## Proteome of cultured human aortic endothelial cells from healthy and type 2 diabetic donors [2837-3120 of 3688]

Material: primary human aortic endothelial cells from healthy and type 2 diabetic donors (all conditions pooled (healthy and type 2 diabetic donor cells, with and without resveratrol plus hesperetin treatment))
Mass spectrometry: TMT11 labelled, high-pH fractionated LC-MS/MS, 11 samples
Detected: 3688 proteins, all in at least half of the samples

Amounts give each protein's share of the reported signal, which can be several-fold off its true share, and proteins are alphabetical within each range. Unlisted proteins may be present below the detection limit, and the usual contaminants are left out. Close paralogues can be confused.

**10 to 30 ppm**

| symbol | accession | protein |
| --- | --- | --- |
| ACOX3 | O15254 | Peroxisomal acyl-coenzyme A oxidase 3 |
| ACTR1B | P42025 | Beta-centractin |
| ACVRL1 | P37023 | Activin receptor type-1-like |
| ADAM9 | Q13443 | Disintegrin and metalloproteinase domain-containing protein 9 |
| ADAMTS1 | Q9UHI8 | A disintegrin and metalloproteinase with thrombospondin motifs 1 |
| AFG3L2 | Q9Y4W6 | Mitochondrial inner membrane m-AAA protease component AFG3L2 |
| AGPAT3 | Q9NRZ7 | 1-acyl-sn-glycerol-3-phosphate acyltransferase gamma |
| AK4 | P27144 | Adenylate kinase 4, mitochondrial |
| ALG2 | Q9H553 | Alpha-1,3/1,6-mannosyltransferase ALG2 |
| ALG5 | Q9Y673 | Dolichyl-phosphate beta-glucosyltransferase |
| AMDHD2 | Q9Y303 | N-acetylglucosamine-6-phosphate deacetylase |
| AP1G2 | O75843 | AP-1 complex subunit gamma-like 2 |
| AP1S2 | P56377 | AP-1 complex subunit sigma-2 |
| APPL1 | Q9UKG1 | DCC-interacting protein 13-alpha |
| ARMC8 | Q8IUR7 | Armadillo repeat-containing protein 8 |
| ARSA | P15289 | Arylsulfatase A |
| ASAP1 | Q9ULH1 | Arf-GAP with SH3 domain, ANK repeat and PH domain-containing protein 1 |
| ATG16L1 | Q676U5 | Autophagy-related protein 16-1 |
| AVEN | Q9NQS1 | Cell death regulator Aven |
| B4GALT1 | P15291 | Beta-1,4-galactosyltransferase 1 |
| BACE2 | Q9Y5Z0 | Beta-secretase 2 |
| BICD2 | Q8TD16 | Protein bicaudal D homolog 2 |
| BSDC1 | Q9NW68 | BSD domain-containing protein 1 |
| BUD31 | P41223 | Protein BUD31 homolog |
| CACNA2D1 | P54289 | Voltage-dependent calcium channel subunit alpha-2/delta-1 |
| CASP10 | Q92851 | Caspase-10 |
| CD2BP2 | O95400 | CD2 antigen cytoplasmic tail-binding protein 2 |
| CDC42EP1 | Q00587 | Cdc42 effector protein 1 |
| CGNL1 | Q0VF96 | Cingulin-like protein 1 |
| CHAMP1 | Q96JM3 | Chromosome alignment-maintaining phosphoprotein 1 |
| CLASP2 | O75122 | CLIP-associating protein 2 |
| CLIC2 | O15247 | Chloride intracellular channel protein 2 |
| CNTNAP1 | P78357 | Contactin-associated protein 1 |
| COG7 | P83436 | Conserved oligomeric Golgi complex subunit 7 |
| CWC15 | Q9P013 | Spliceosome-associated protein CWC15 homolog |
| DAGLB | Q8NCG7 | Diacylglycerol lipase-beta |
| DCTD | P32321 | Deoxycytidylate deaminase |
| DCTPP1 | Q9H773 | dCTP pyrophosphatase 1 |
| DECR2 | Q9NUI1 | Peroxisomal 2,4-dienoyl-CoA reductase [(3E)-enoyl-CoA-producing] |
| DHFR | P00374 | Dihydrofolate reductase |
| DHRS1 | Q96LJ7 | Dehydrogenase/reductase SDR family member 1 |
| EIF2B5 | Q13144 | Translation initiation factor eIF2B subunit epsilon |
| EIPR1 | Q53HC9 | EARP and GARP complex-interacting protein 1 |
| EMC8 | O43402 | ER membrane protein complex subunit 8 |
| ENO2 | P09104 | Gamma-enolase |
| EPB41L3 | Q9Y2J2 | Band 4.1-like protein 3 |
| ERG28 | Q9UKR5 | Ergosterol biosynthetic protein 28 homolog |
| EXOC3 | O60645 | Exocyst complex component 3 |
| FCHO2 | Q0JRZ9 | F-BAR domain only protein 2 |
| FNTB | P49356 | Protein farnesyltransferase subunit beta |
| FUCA1 | P04066 | Tissue alpha-L-fucosidase |
| GADD45GIP1 | Q8TAE8 | Large ribosomal subunit protein mL64 |
| GALM | Q96C23 | Galactose mutarotase |
| GAR1 | Q9NY12 | H/ACA ribonucleoprotein complex subunit 1 |
| GCC2 | Q8IWJ2 | GRIP and coiled-coil domain-containing protein 2 |
| GEMIN4 | P57678 | Gem-associated protein 4 |
| GOSR1 | O95249 | Golgi SNAP receptor complex member 1 |
| GPHN | Q9NQX3 | Gephyrin |
| GRAP | Q13588 | GRB2-related adapter protein |
| GRIPAP1 | Q4V328 | GRIP1-associated protein 1 |
| GSK3A | P49840 | Glycogen synthase kinase-3 alpha |
| GSK3B | P49841 | Glycogen synthase kinase-3 beta |
| GTF3C1 | Q12789 | General transcription factor 3C polypeptide 1 |
| H1-1 | Q02539 | Histone H1.1 |
| HACD2 | Q6Y1H2 | Very-long-chain (3R)-3-hydroxyacyl-CoA dehydratase 2 |
| HERC4 | Q5GLZ8 | Probable E3 ubiquitin-protein ligase HERC4 |
| HID1 | Q8IV36 | Protein HID1 |
| IFT25 | Q9Y547 | Intraflagellar transport protein 25 homolog |
| IKBKG | Q9Y6K9 | NF-kappa-B essential modulator |
| INPP5D | Q92835 | Phosphatidylinositol 3,4,5-trisphosphate 5-phosphatase 1 |
| INPPL1 | O15357 | Phosphatidylinositol 3,4,5-trisphosphate 5-phosphatase 2 |
| IRAK4 | Q9NWZ3 | Interleukin-1 receptor-associated kinase 4 |
| ISOC1 | Q96CN7 | Isochorismatase domain-containing protein 1 |
| KLC4 | Q9NSK0 | Kinesin light chain 4 |
| LANCL1 | O43813 | Glutathione S-transferase LANCL1 |
| LARP4B | Q92615 | La-related protein 4B |
| LGALS8 | O00214 | Galectin-8 |
| LTN1 | O94822 | E3 ubiquitin-protein ligase listerin |
| MAP4K5 | Q9Y4K4 | Mitogen-activated protein kinase kinase kinase kinase 5 |
| MAPKAPK2/MAPKAPK3 | P49137 | MAP kinase-activated protein kinase 2 |
| MCAT | Q8IVS2 | Malonyl-CoA-acyl carrier protein transacylase, mitochondrial |
| MCCC1 | Q96RQ3 | Methylcrotonoyl-CoA carboxylase subunit alpha, mitochondrial |
| ME3 | Q16798 | NADP-dependent malic enzyme, mitochondrial |
| MGLL | Q99685 | Monoglyceride lipase |
| MICALL1 | Q8N3F8 | MICAL-like protein 1 |
| MINPP1 | Q9UNW1 | Multiple inositol polyphosphate phosphatase 1 |
| MPDU1 | O75352 | Mannose-P-dolichol utilization defect 1 protein |
| MPDZ | O75970 | Multiple PDZ domain protein |
| MRPL17 | Q9NRX2 | Large ribosomal subunit protein bL17m |
| MRPL2 | Q5T653 | Large ribosomal subunit protein uL2m |
| MRPL23 | Q16540 | Large ribosomal subunit protein uL23m |
| MRPL30 | Q8TCC3 | Large ribosomal subunit protein uL30m |
| MRPL45 | Q9BRJ2 | Large ribosomal subunit protein mL45 |
| MRPL54 | Q6P161 | Large ribosomal subunit protein mL54 |
| MRPL57 | Q9BQC6 | Large ribosomal subunit protein mL63 |
| MRPS11 | P82912 | Small ribosomal subunit protein uS11m |
| MRPS18B | Q9Y676 | Small ribosomal subunit protein mS40 |
| MSH6 | P52701 | DNA mismatch repair protein Msh6 |
| MYL1/MYL3 | P05976 | Myosin light chain 1/3, skeletal muscle isoform |
| NDUFA2 | O43678 | NADH dehydrogenase [ubiquinone] 1 alpha subcomplex subunit 2 |
| NDUFB3 | O43676 | NADH dehydrogenase [ubiquinone] 1 beta subcomplex subunit 3 |
| NDUFS5 | O43920 | NADH dehydrogenase [ubiquinone] iron-sulfur protein 5 |
| NEK9 | Q8TD19 | Serine/threonine-protein kinase Nek9 |
| NFIC | P08651 | Nuclear factor 1 C-type |
| NFKB2 | Q00653 | Nuclear factor NF-kappa-B p100 subunit |
| NFRKB | Q6P4R8 | Nuclear factor related to kappa-B-binding protein |
| NOP2 | P46087 | 28S rRNA (cytosine(4447)-C(5))-methyltransferase |
| NOSIP | Q9Y314 | Nitric oxide synthase-interacting protein |
| NPEPL1 | Q8NDH3 | Probable aminopeptidase NPEPL1 |
| NUP153 | P49790 | Nuclear pore complex protein Nup153 |
| OGFR | Q9NZT2 | Opioid growth factor receptor |
| OSBP2 | Q969R2 | Oxysterol-binding protein 2 |
| PAXX | Q9BUH6 | Protein PAXX |
| PC | P11498 | Pyruvate carboxylase, mitochondrial |
| PCK2 | Q16822 | Phosphoenolpyruvate carboxykinase [GTP], mitochondrial |
| PCLO | Q9Y6V0 | Protein piccolo |
| PDE3A | Q14432 | cGMP-inhibited 3',5'-cyclic phosphodiesterase 3A |
| PDHX | O00330 | Pyruvate dehydrogenase protein X component, mitochondrial |
| PELO | Q9BRX2 | Protein pelota homolog |
| PES1 | O00541 | Pescadillo homolog |
| PGGT1B | P53609 | Geranylgeranyl transferase type-1 subunit beta |
| PITHD1 | Q9GZP4 | PITH domain-containing protein 1 |
| PLAUR | Q03405 | Urokinase plasminogen activator surface receptor |
| PNPLA6 | Q8IY17 | Patatin-like phospholipase domain-containing protein 6 |
| POGLUT2 | Q6UW63 | Protein O-glucosyltransferase 2 |
| PPM1A | P35813 | Protein phosphatase 1A |
| PPP1R14B | Q96C90 | Protein phosphatase 1 regulatory subunit 14B |
| PPP4C | P60510 | Serine/threonine-protein phosphatase 4 catalytic subunit |
| PPP6R3 | Q5H9R7 | Serine/threonine-protein phosphatase 6 regulatory subunit 3 |
| PRNP | P04156 | Major prion protein |
| PRPF38B | Q5VTL8 | Pre-mRNA-splicing factor 38B |
| PTPN14 | Q15678 | Tyrosine-protein phosphatase non-receptor type 14 |
| PUS1 | Q9Y606 | Pseudouridylate synthase 1 homolog |
| RAB3B | P20337 | Ras-related protein Rab-3B |
| RAD23A | P54725 | UV excision repair protein RAD23 homolog A |
| RAP2C | Q9Y3L5 | Ras-related protein Rap-2c |
| RBM27 | Q9P2N5 | RNA-binding protein 27 |
| RBM42 | Q9BTD8 | RNA-binding protein 42 |
| RNF114 | Q9Y508 | E3 ubiquitin-protein ligase RNF114 |
| RNF20 | Q5VTR2 | E3 ubiquitin-protein ligase BRE1A |
| RNMT | O43148 | mRNA cap guanine-N(7) methyltransferase |
| RPF2 | Q9H7B2 | Ribosome production factor 2 homolog |
| RPP25 | Q9BUL9 | Ribonuclease P protein subunit p25 |
| RPS6KB1/RPS6KB2 | P23443 | Ribosomal protein S6 kinase beta-1 |
| RTF1 | Q92541 | RNA polymerase-associated protein RTF1 homolog |
| RTN2 | O75298 | Reticulon-2 |
| SARS2 | Q9NP81 | Serine--tRNA ligase, mitochondrial |
| SCARF1 | Q14162 | Scavenger receptor class F member 1 |
| SEC23B | Q15437 | Protein transport protein Sec23B |
| SELENON | Q9NZV5 | Selenoprotein N |
| SIAE | Q9HAT2 | Sialate O-acetylesterase |
| SLAIN2 | Q9P270 | SLAIN motif-containing protein 2 |
| SLC33A1 | O00400 | Acetyl-coenzyme A transporter 1 |
| SLTM | Q9NWH9 | SAFB-like transcription modulator |
| SMAD2 | Q15796 | Mothers against decapentaplegic homolog 2 |
| SMAD4 | Q13485 | Mothers against decapentaplegic homolog 4 |
| SMARCB1 | Q12824 | SWI/SNF-related matrix-associated actin-dependent regulator of chromatin subfamily B member 1 |
| SNF8 | Q96H20 | Vacuolar-sorting protein SNF8 |
| SNX17 | Q15036 | Sorting nexin-17 |
| SRA1 | Q9HD15 | Steroid receptor RNA activator 1 |
| SRSF10 | O75494 | Serine/arginine-rich splicing factor 10 |
| STX8 | Q9UNK0 | Syntaxin-8 |
| TGFBRAP1 | Q8WUH2 | Transforming growth factor-beta receptor-associated protein 1 |
| TIMM8B | Q9Y5J9 | Mitochondrial import inner membrane translocase subunit Tim8 B |
| TMBIM1 | Q969X1 | Protein lifeguard 3 |
| TMED1 | Q13445 | Transmembrane emp24 domain-containing protein 1 |
| TMEM106B | Q9NUM4 | Transmembrane protein 106B |
| TMTC3 | Q6ZXV5 | Protein O-mannosyl-transferase TMTC3 |
| TNKS2 | Q9H2K2 | Poly [ADP-ribose] polymerase tankyrase-2 |
| TRAPPC4 | Q9Y296 | Trafficking protein particle complex subunit 4 |
| TRMT1 | Q9NXH9 | tRNA (guanine(26)-N(2))-dimethyltransferase |
| TSPAN15 | O95858 | Tetraspanin-15 |
| UBE2Z | Q9H832 | Ubiquitin-conjugating enzyme E2 Z |
| UFSP2 | Q9NUQ7 | Ufm1-specific protease 2 |
| VKORC1L1 | Q8N0U8 | Vitamin K epoxide reductase complex subunit 1-like protein 1 |
| VPS26B | Q4G0F5 | Vacuolar protein sorting-associated protein 26B |
| VPS37B | Q9H9H4 | Vacuolar protein sorting-associated protein 37B |
| VPS53 | Q5VIR6 | Vacuolar protein sorting-associated protein 53 homolog |
| WASHC3 | Q9Y3C0 | WASH complex subunit 3 |
| WDR13 | Q9H1Z4 | WD repeat-containing protein 13 |
| WDR18 | Q9BV38 | WD repeat-containing protein 18 |
| WDR6 | Q9NNW5 | tRNA (34-2'-O)-methyltransferase regulator WDR6 |
| WNK1 | Q9H4A3 | Serine/threonine-protein kinase WNK1 |
| XPO5 | Q9HAV4 | Exportin-5 |
| XPO7 | Q9UIA9 | Exportin-7 |
| YTHDC2 | Q9H6S0 | 3'-5' RNA helicase YTHDC2 |
| ZBBX | A8MT70 | Zinc finger B-box domain-containing protein 1 |
| ZC3HC1 | Q86WB0 | Zinc finger C3HC-type protein 1 |
| ZNF598 | Q86UK7 | E3 ubiquitin-protein ligase ZNF598 |
| ZNF638 | Q14966 | Zinc finger protein 638 |
| ZPR1 | O75312 | Zinc finger protein ZPR1 |

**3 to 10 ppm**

| gene name | protein id | protein name |
| --- | --- | --- |
| ABCA3 | Q99758 | Phospholipid-transporting ATPase ABCA3 |
| AKAP8L | Q9ULX6 | A-kinase anchor protein 8-like |
| ANKRD17 | O75179 | Ankyrin repeat domain-containing protein 17 |
| APBB2 | Q92870 | Amyloid beta precursor protein binding family B member 2 |
| ASCC2 | Q9H1I8 | Activating signal cointegrator 1 complex subunit 2 |
| BRCC3 | P46736 | Lys-63-specific deubiquitinase BRCC36 |
| CARD6 | Q9BX69 | Caspase recruitment domain-containing protein 6 |
| CC2D1A | Q6P1N0 | Coiled-coil and C2 domain-containing protein 1A |
| CDC26 | Q8NHZ8 | Anaphase-promoting complex subunit CDC26 |
| CDC34 | P49427 | Ubiquitin-conjugating enzyme E2 R1 |
| CDH2 | P19022 | Cadherin-2 |
| CEP290 | O15078 | Centrosomal protein of 290 kDa |
| CLPTM1L | Q96KA5 | Lipid scramblase CLPTM1L |
| COMMD3 | Q9UBI1 | COMM domain-containing protein 3 |
| COMMD8 | Q9NX08 | COMM domain-containing protein 8 |
| CXorf38 | Q8TB03 | Uncharacterized protein CXorf38 |
| DCUN1D3 | Q8IWE4 | DCN1-like protein 3 |
| DDI2 | Q5TDH0 | Protein DDI1 homolog 2 |
| DHX38 | Q92620 | Pre-mRNA-splicing factor ATP-dependent RNA helicase PRP16 |
| DNAJA3 | Q96EY1 | DnaJ homolog subfamily A member 3, mitochondrial |
| DNAJC2 | Q99543 | DnaJ homolog subfamily C member 2 |
| EEF2K | O00418 | Eukaryotic elongation factor 2 kinase |
| EIF2D | P41214 | Eukaryotic translation initiation factor 2D |
| EML1 | O00423 | Echinoderm microtubule-associated protein-like 1 |
| EML3 | Q32P44 | Echinoderm microtubule-associated protein-like 3 |
| FABP3 | P05413 | Fatty acid-binding protein, heart |
| FAM91A1 | Q658Y4 | Protein FAM91A1 |
| FRMD8/FRMD8P1 | Q9BZ67 | FERM domain-containing protein 8 |
| FRMPD4 | Q14CM0 | FERM and PDZ domain-containing protein 4 |
| GABPA | Q06546 | GA-binding protein alpha chain |
| GTF2E1 | P29083 | General transcription factor IIE subunit 1 |
| HMGN3 | Q15651 | High mobility group nucleosome-binding domain-containing protein 3 |
| HSD17B7 | P56937 | 3-keto-steroid reductase/17-beta-hydroxysteroid dehydrogenase 7 |
| HSDL1 | Q3SXM5 | Inactive hydroxysteroid dehydrogenase-like protein 1 |
| IRF6 | O14896 | Interferon regulatory factor 6 |
| KANK1 | Q14678 | KN motif and ankyrin repeat domain-containing protein 1 |
| KIAA2013 | Q8IYS2 | Uncharacterized protein KIAA2013 |
| LSM14A | Q8ND56 | Protein LSM14 homolog A |
| LTBP2 | Q14767 | Latent-transforming growth factor beta-binding protein 2 |
| MEMO1 | Q9Y316 | Protein MEMO1 |
| MLKL | Q8NB16 | Mixed lineage kinase domain-like protein |
| MRPL24 | Q96A35 | Large ribosomal subunit protein uL24m |
| NHP2 | Q9NX24 | H/ACA ribonucleoprotein complex subunit 2 |
| NRGN | Q92686 | Neurogranin |
| NSRP1 | Q9H0G5 | Nuclear speckle splicing regulatory protein 1 |
| NUBP1 | P53384 | Cytosolic Fe-S cluster assembly factor NUBP1 |
| NUBP2 | Q9Y5Y2 | Cytosolic Fe-S cluster assembly factor NUBP2 |
| NUP85 | Q9BW27 | Nuclear pore complex protein Nup85 |
| NXF1 | Q9UBU9 | Nuclear RNA export factor 1 |
| PARVB | Q9HBI1 | Beta-parvin |
| PHGDH | O43175 | D-3-phosphoglycerate dehydrogenase |
| PPP1R9B | Q96SB3 | Neurabin-2 |
| PPP2R5E | Q16537 | Serine/threonine-protein phosphatase 2A 56 kDa regulatory subunit epsilon isoform |
| PRAF2 | O60831 | PRA1 family protein 2 |
| PTPN9 | P43378 | Tyrosine-protein phosphatase non-receptor type 9 |
| RAB9A/RAB9B | P51151 | Ras-related protein Rab-9A |
| RALGAPA2 | Q2PPJ7 | Ral GTPase-activating protein subunit alpha-2 |
| RAP1A | P62834 | Ras-related protein Rap-1A |
| RBM34 | P42696 | RNA-binding protein 34 |
| RETREG3 | Q86VR2 | Reticulophagy regulator 3 |
| RRP9 | O43818 | U3 small nucleolar RNA-interacting protein 2 |
| SACS | Q9NZJ4 | Sacsin |
| SCO2 | O43819 | Protein SCO2 homolog, mitochondrial |
| SCRN2 | Q96FV2 | Secernin-2 |
| SEH1L | Q96EE3 | Nucleoporin SEH1 |
| SIRT2 | Q8IXJ6 | NAD-dependent protein deacetylase sirtuin-2 |
| SKIC2 | Q15477 | Superkiller complex protein 2 |
| SLC4A7 | Q9Y6M7 | Sodium bicarbonate cotransporter 3 |
| SMARCE1 | Q969G3 | SWI/SNF-related matrix-associated actin-dependent regulator of chromatin subfamily E member 1 |
| SPRYD4 | Q8WW59 | SPRY domain-containing protein 4 |
| SSU72 | Q9NP77 | RNA polymerase II subunit A C-terminal domain phosphatase SSU72 |
| STARD3NL | O95772 | STARD3 N-terminal-like protein |
| STK38L | Q9Y2H1 | Serine/threonine-protein kinase 38-like |
| STRIP1 | Q5VSL9 | Striatin-interacting protein 1 |
| STX16 | O14662 | Syntaxin-16 |
| TBC1D23 | Q9NUY8 | TBC1 domain family member 23 |
| TOR2A | Q8N2E6 | Prosalusin |
| TRAPPC5 | Q8IUR0 | Trafficking protein particle complex subunit 5 |
| TRIP12 | Q14669 | E3 ubiquitin-protein ligase TRIP12 |
| TTC17 | Q96AE7 | Tetratricopeptide repeat protein 17 |
| TUBGCP3 | Q96CW5 | Gamma-tubulin complex component 3 |
| TXNDC9 | O14530 | Thioredoxin domain-containing protein 9 |
| UBA5 | Q9GZZ9 | Ubiquitin-like modifier-activating enzyme 5 |
| UBAP2 | Q5T6F2 | Ubiquitin-associated protein 2 |
| UBE2L6 | O14933 | Ubiquitin/ISG15-conjugating enzyme E2 L6 |
| UBQLN2 | Q9UHD9 | Ubiquilin-2 |
| UQCC1 | Q9NVA1 | Ubiquinol-cytochrome c reductase complex assembly factor 1 |
| URM1 | Q9BTM9 | Ubiquitin-related modifier 1 |
| VPS36 | Q86VN1 | Vacuolar protein-sorting-associated protein 36 |
| VPS39 | Q96JC1 | Vam6/Vps39-like protein |
| WASL | O00401 | Actin nucleation-promoting factor WASL |
| YTHDF1 | Q9BYJ9 | YTH domain-containing family protein 1 |
| ZNF525 | Q8N782 | Zinc finger protein 525 |